Title: SP100 (Nuclear autoantigen Sp-100) in Homo sapiens (entries 1 to 228 of 686)

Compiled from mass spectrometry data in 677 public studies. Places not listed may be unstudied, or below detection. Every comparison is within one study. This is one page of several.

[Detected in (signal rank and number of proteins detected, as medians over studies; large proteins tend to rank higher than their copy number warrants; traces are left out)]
- SEM cells [no. 24 of 8100 (1 study)]
- HMy2.C1R cells [no. 140 of 7700 (1 study)]
- RCC4 cells [no. 200 of 6300 (1 study)]
- A549-ACE2 cells (Homo sapiens with Severe acute respiratory syndrome-related coronavirus) [no. 190 of 5700 (1 study)]
- Capan-2 cells [no. 180 of 4900 (1 study)]
- gastric cancer cell lines [no. 300 of 7500 (1 study)]
- EBC-1 cells [no. 270 of 5000 (2 studies, 120 to 420)]
- valve interstitial cells [no. 340 of 7600 (1 study)]
- SET-2 cells [no. 340 of 5900 (1 study)]
- pancreatic neuroendocrine neoplasm [no. 370 of 7000 (1 study)]
- KG-1a cells [no. 350 of 6000 (1 study)]
- decidua [no. 210 of 1900 (1 study)]
- HPNE cells [no. 340 of 4900 (1 study)]
- KG-1 cells [no. 390 of 6000 (1 study)]
- Mono-Mac-6 cells [no. 420 of 6000 (1 study)]
- OCI-AML5 cells [no. 410 of 5900 (1 study)]
- SK-HEP-1 cells [no. 340 of 3600 (1 study)]
- soleus muscle [no. 430 of 5800 (1 study)]
- OCI-Ly1 cells [no. 510 of 7900 (1 study)]
- HEL92.1.7 cells [no. 440 of 5800 (1 study)]
- PL-21 cells [no. 440 of 5700 (1 study)]
- peripheral blood leukemia cells [no. 450 of 5600 (3 studies, 430 to 630)]
- SD-1 cells [no. 450 of 5700 (1 study)]
- ML-2 cells [no. 460 of 5800 (1 study)]
- MM6 cells [no. 470 of 5900 (1 study)]
- PLB-985 cells [no. 470 of 5900 (1 study)]
- gastric tumor tissue [no. 240 of 1500 (1 study)]
- PSN1 cells [no. 610 of 8900 (1 study)]
- SKM-1 cells [no. 510 of 6000 (1 study)]
- RS4;11 cells [no. 510 of 5800 (1 study)]
- SIG-M5 cells [no. 520 of 5800 (1 study)]
- OCI-AML2 cells [no. 550 of 6100 (1 study)]
- UT-7 cells [no. 550 of 5900 (1 study)]
- fibroblasts (Homo sapiens with Human betaherpesvirus 5) [no. 600 of 6900 (1 study)]
- RC-K8 cells [no. 670 of 7800 (1 study)]
- A375R cells [no. 620 of 5600 (1 study)]
- SW1463 cells [no. 770 of 8600 (1 study)]
- U937 cells [no. 640 of 5800 (3 studies, 460 to 2700)]
- 143B cells [no. 570 of 4500 (1 study)]
- BJ-5ta cells [no. 700 of 6400 (1 study)]
- H1975 cells [no. 500 of 3000 (1 study)]
- memory T cells [no. 680 of 5500 (1 study)]
- EOL-1 cells [no. 700 of 5900 (1 study)]
- articular chondrocytes [no. 780 of 7200 (1 study)]
- OCI-AML3 cells [no. 710 of 6000 (1 study)]
- WM239A cells [no. 810 of 7200 (1 study)]
- peripheral blood AML blasts [no. 720 of 5500 (1 study)]
- H441 cells [no. 850 of 7600 (3 studies, 360 to 1200)]
- tumor pericytes [no. 750 of 5600 (1 study)]
- stratum corneum [no. 600 of 3500 (1 study)]
- pericytes (Homo sapiens with Severe acute respiratory syndrome coronavirus 2) [no. 840 of 6500 (1 study)]
- naive T cells [no. 780 of 5400 (1 study)]
- chorionic villi [no. 420 of 1500 (1 study)]
- Ewing sarcoma cells [no. 940 of 7300 (1 study)]
- WI-38 cells [no. 560 of 2500 (1 study)]
- CD8+ CAR-T cells [no. 890 of 6400 (1 study)]
- K029A cells [no. 950 of 6600 (1 study)]
- pericytes (Homo sapiens with Human immunodeficiency virus 1 with Severe acute respiratory syndrome coronavirus 2) [no. 970 of 6500 (1 study)]
- N/TERT keratinocytes [no. 820 of 4700 (1 study)]
- KCNR cells [no. 1100 of 8700 (1 study)]
- ME-1 cells [no. 920 of 5800 (1 study)]
- oral squamous cell carcinoma [no. 820 of 4600 (1 study)]
- NB4 cells [no. 860 of 4900 (2 studies, 450 to 1300)]
- SCC-25 cells [no. 710 of 3300 (1 study)]
- circulating osteoprogenitor cells [no. 670 of 2900 (1 study)]
- N/TERT-1 keratinocytes [no. 1100 of 6900 (1 study)]
- naive B cells [no. 740 of 3300 (2 studies, 370 to 1100)]
- SCC13 cells [no. 860 of 4400 (1 study)]
- intrahepatic cholangiocarcinoma cell lines [no. 680 of 2700 (1 study)]
- A-498 cells [no. 1100 of 7400 (1 study)]
- cholangiocytes [no. 1200 of 7500 (1 study)]
- nasal mucosa [no. 860 of 4000 (1 study)]
- saliva [no. 450 of 1000 (1 study)]
- coronary artery endothelial cells [no. 880 of 3900 (4 studies, 620 to 1600)]
- gastric tumor tissue immune cells [no. 580 of 1600 (1 study)]
- HFFF2 cells [no. 1200 of 6700 (1 study)]
- EGI-1 cells [no. 1100 of 5800 (1 study)]
- NCI-H1568 cells [no. 1200 of 7200 (1 study)]
- choroid plexus organoids [no. 1200 of 6300 (1 study)]
- hCMEC/D3 cells [no. 1100 of 5500 (2 studies, 420 to 1800)]
- DKFZ-BT40 cells [no. 1100 of 5600 (1 study)]
- BT40 cells [no. 1000 of 4600 (1 study)]
- pericytes [no. 1200 of 6500 (1 study)]
- tumor [no. 1200 of 6200 (1 study)]
- fibroblasts (Homo sapiens with Murine respirovirus) [no. 1300 of 7300 (1 study)]
- NCI-H929 cells [no. 1400 of 8500 (1 study)]
- ARPE-19 cells [no. 1300 of 6600 (2 studies, 710 to 1800)]
- HFF-1 cells (Homo sapiens with Human betaherpesvirus 5) [no. 1100 of 5100 (1 study)]
- RKO cells [no. 1300 of 7000 (5 studies, 680 to 3200)]
- OKF6/TERT1 cells [no. 1000 of 4100 (1 study)]
- foreskin fibroblasts [no. 1400 of 7200 (1 study)]
- kidney endothelial cells [no. 1500 of 8500 (1 study)]
- endothelial colony forming cells [no. 1500 of 8300 (1 study)]
- iPSC-derived endothelial cells [no. 1400 of 6700 (1 study)]
- induced regulatory T cells [no. 1000 of 3500 (1 study)]
- T2 cells [no. 1200 of 4700 (1 study)]
- Kasumi-1 cells [no. 1300 of 5900 (1 study)]
- fibroblasts [no. 1400 of 7000 (4 studies, 660 to 1700)]
- cancer-associated fibroblasts [no. 1400 of 6700 (2 studies, 1100 to 1700)]
- iPSC-derived myoblasts [no. 1300 of 5700 (1 study)]
- EA.hy926 cells [no. 1600 of 7900 (2 studies, 1200 to 1900)]
- MAST109 cells [no. 1600 of 8700 (1 study)]
- lung endothelial cells [no. 1600 of 8500 (1 study)]
- THP-1 cells (Homo sapiens with Semliki Forest virus) [no. 1200 of 4900 (1 study)]
- pancreatic cancer cell lines [no. 1000 of 3500 (1 study)]
- ovary [no. 1100 of 3600 (2 studies, 610 to 1500)]
- brain endothelial cells [no. 1600 of 8500 (1 study)]
- MCF7-TR cells [no. 990 of 3100 (1 study)]
- THP-1 macrophages (Homo sapiens with Vaccinia virus) [no. 1500 of 7200 (1 study)]
- cardiac endothelial cells [no. 1600 of 8400 (1 study)]
- 786-O cells [no. 720 of 1600 (1 study)]
- synovial membrane [no. 1500 of 7000 (1 study)]
- peripheral blood mononuclear cells [no. 1400 of 5900 (5 studies, 200 to 2800)]
- CD4+ T cells [no. 1300 of 5200 (4 studies, 710 to 1700)]
- acute myeloid leukemia cells [no. 1200 of 4300 (1 study)]
- cardiac fibroblasts [no. 1200 of 3900 (1 study)]
- SU.86.86 cells [no. 1600 of 7900 (1 study)]
- KGN cells [no. 1200 of 4100 (3 studies, 760 to 1500)]
- umbilical vein endothelial cells [no. 1200 of 4100 (6 studies, 560 to 1800)]
- HMC3 cells [no. 1700 of 8200 (1 study)]
- B cells [no. 1000 of 2900 (3 studies, 270 to 1500)]
- spleen [no. 1100 of 3200 (1 study)]
- blood outgrowth endothelial cells [no. 1700 of 8300 (1 study)]
- placenta [no. 960 of 2500 (1 study)]
- low-density neutrophils [no. 1100 of 3200 (1 study)]
- liver endothelial cells [no. 1800 of 8400 (1 study)]
- iPSC-derived neural stem cells (Homo sapiens with Zika virus) [no. 760 of 1500 (1 study)]
- iPSC-derived retinal pigment epithelium [no. 1700 of 7600 (1 study)]
- activated CD4+ T cells [no. 1200 of 3400 (1 study)]
- RPMI-8226 cells [no. 1600 of 6200 (2 studies, 1400 to 1800)]
- hTERT RPE-1 cells [no. 1700 of 7100 (3 studies, 1300 to 2300)]
- HUVEC [no. 1600 of 6500 (5 studies, 460 to 2200)]
- Hs 578T cells [no. 1500 of 5600 (2 studies, 1200 to 1900)]
- chronic lymphocytic leukemia cells [no. 1300 of 3800 (3 studies, 1000 to 2300)]
- lymphoblastoid cells [no. 1200 of 3600 (2 studies, 720 to 1800)]
- 1BR3-hTERT cells [no. 1800 of 7400 (1 study)]
- aortic endothelial cells [no. 1700 of 6100 (2 studies, 1600 to 1700)]
- liver spheroids [no. 1600 of 5900 (1 study)]
- iPSC-derived neural stem cells (Homo sapiens with Dengue virus) [no. 820 of 1500 (1 study)]
- synovial fibroblasts [no. 1400 of 4100 (2 studies, 1000 to 1700)]
- mesangial cells [no. 1800 of 6800 (1 study)]
- seminal vesicle [no. 920 of 1800 (1 study)]
- CD8+ T cells [no. 1100 of 2800 (2 studies, 560 to 1700)]
- JJN-3 cells [no. 2000 of 8400 (1 study)]
- ovarian tumor [no. 1900 of 7300 (3 studies, 750 to 2300)]
- HFFF-TERT fibroblasts (Homo sapiens with human cytomegalovirus) [no. 1700 of 5800 (1 study)]
- metastatic pancreatic ductal adenocarcinoma tumor [no. 1800 of 7000 (1 study)]
- CD4+ CAR-T cells [no. 1600 of 5100 (1 study)]
- iPSC-derived neural stem cells [no. 860 of 1500 (1 study)]
- KBM-7 cells [no. 1900 of 7500 (1 study)]
- endothelial cells [no. 1200 of 2700 (2 studies, 660 to 1700)]
- HCCLM3 cells [no. 1700 of 5800 (1 study)]
- kidney tubular epithelial cells [no. 2200 of 9200 (1 study)]
- dermal lymphatic endothelial cells [no. 1500 of 4600 (1 study)]
- T cells [no. 1400 of 3700 (5 studies, 1100 to 3000)]
- gingival fibroblasts (Homo sapiens with Human alphaherpesvirus 1) [no. 1600 of 5200 (1 study)]
- skin fibroblasts [no. 1500 of 4300 (4 studies, 660 to 2100)]
- U-87 MG cells [no. 2000 of 7900 (2 studies, 1600 to 2500)]
- pancreatic tumor [no. 2100 of 8200 (2 studies)]
- femoral artery [no. 1400 of 3600 (1 study)]
- OCI cells [no. 1200 of 2900 (1 study)]
- 451Lu cells [no. 1500 of 4000 (1 study)]
- HPAF-II cells [no. 1200 of 2700 (3 studies, 250 to 1200)]
- A549 cells (Homo sapiens with Influenza A virus) [no. 2200 of 8800 (2 studies, 960 to 3500)]
- AC16 cells (Homo sapiens with Severe acute respiratory syndrome coronavirus 2) [no. 1600 of 4400 (1 study)]
- THP-1 cells (Homo sapiens with Mycobacterium marinum) [no. 1300 of 3100 (1 study)]
- Mast97 cells [no. 2200 of 8700 (1 study)]
- renal proximal tubular epithelial cells [no. 2100 of 7500 (1 study)]
- AMO-1 cells [no. 1700 of 5300 (1 study)]
- Hs 766T cells [no. 1200 of 2700 (1 study)]
- H1792 cells [no. 1300 of 2900 (1 study)]
- HFF-1 cells [no. 1800 of 5400 (3 studies, 1400 to 3000)]
- cultured breast cell line [no. 2000 of 6900 (1 study)]
- urothelial cells [no. 2100 of 7500 (1 study)]
- 1321N1 cells [no. 2500 of 11000 (1 study)]
- mobilized peripheral blood CD34+ cells [no. 2200 of 8300 (1 study)]
- liver sinusoidal endothelial cells [no. 2000 of 6800 (1 study)]
- RPE1 cells [no. 1500 of 3800 (4 studies, 680 to 1900)]
- regulatory T cells [no. 1400 of 3100 (1 study)]
- medulloblastoma [no. 2100 of 7200 (1 study)]
- bone marrow mesenchymal stromal cells [no. 1900 of 5800 (1 study)]
- renal proximal tubular epithelial cells (Homo sapiens with BK polyomavirus) [no. 2100 of 7500 (1 study)]
- HEL cells [no. 1900 of 5500 (1 study)]
- KM12 cells [no. 2100 of 6700 (1 study)]
- glomeruli [no. 1500 of 3400 (2 studies, 520 to 2400)]
- HCA2 fibroblasts [no. 1100 of 2000 (1 study)]
- MDA-MB-231 cells [no. 1800 of 5300 (26 studies, middle half 1400 to 2300)]
- meninges [no. 1400 of 3100 (1 study)]
- MelJuso cells [no. 1500 of 3400 (1 study)]
- HL-60 cells [no. 1900 of 5800 (2 studies, 800 to 3100)]
- HSMM-C3 cells [no. 1700 of 4100 (1 study)]
- GAMG cells [no. 2100 of 7000 (2 studies, 1500 to 2800)]
- urothelial cells (Homo sapiens with BK polyomavirus) [no. 2200 of 7500 (1 study)]
- mesenchymal stem cells [no. 1800 of 4800 (4 studies, 1200 to 2200)]
- intestine [no. 1300 of 2400 (2 studies, 1200 to 1300)]
- SW1990 cells [no. 2200 of 7000 (1 study)]
- MCF10A cells [no. 2100 of 6800 (6 studies, 540 to 3900)]
- monocyte-derived macrophages [no. 1800 of 5000 (8 studies, middle half 1200 to 2200)]
- MM.1S cells [no. 2000 of 5900 (5 studies, 580 to 3000)]
- A549-ACE2 cells (Homo sapiens with Severe acute respiratory syndrome coronavirus 2) [no. 2000 of 6000 (2 studies, 190 to 3900)]
- AML blasts [no. 2000 of 5800 (2 studies, 1700 to 2300)]
- C1R cells [no. 1200 of 2200 (1 study)]
- meibomian gland carcinoma cells [no. 1600 of 3800 (1 study)]
- DLD-1 cells [no. 2300 of 7800 (4 studies, 890 to 5000)]
- urinary bladder [no. 1500 of 3100 (2 studies, 910 to 2000)]
- colorectal tumor [no. 2100 of 6100 (3 studies, 1900 to 2900)]
- pancreatic cancer cells [no. 2200 of 7000 (2 studies, 1800 to 2600)]
- U1 cells (Homo sapiens with Human immunodeficiency virus 1) [no. 2100 of 6400 (1 study)]
- breast tumor [no. 1900 of 4900 (3 studies, 1700 to 2100)]
- Panc 10.05 cells [no. 2000 of 5500 (1 study)]
- MEG-01 cells [no. 2300 of 7300 (2 studies, 1300 to 3200)]
- DKFZ-BT66 cells [no. 2000 of 5700 (1 study)]
- dermal microvascular endothelial cells [no. 2200 of 6700 (2 studies, 2000 to 2300)]
- pancreatic stroma [no. 2000 of 5300 (1 study)]
- H226 cells [no. 1500 of 3100 (1 study)]
- iris [no. 1400 of 2800 (1 study)]
- adrenal gland [no. 2300 of 6900 (2 studies, 1100 to 3400)]
- CD34+ hematopoietic stem/progenitor cells [no. 2300 of 7000 (1 study)]
- conventional CD4+ T cells [no. 1500 of 3000 (1 study)]
- SK-MEL-28 cells [no. 2800 of 11000 (1 study)]
- pancreas [no. 2100 of 6200 (3 studies, 1700 to 3900)]
- LM2 cells [no. 2300 of 7400 (1 study)]
- PL45 cells [no. 1400 of 2500 (1 study)]
- TIG-3 cells [no. 2200 of 6700 (1 study)]
- intermediate monocytes [no. 1800 of 4100 (1 study)]
- ACH-3P cells [no. 1400 of 2600 (1 study)]
- leukemic stem/progenitor cells [no. 2400 of 7800 (1 study)]
- C3A cells [no. 1600 of 3400 (1 study)]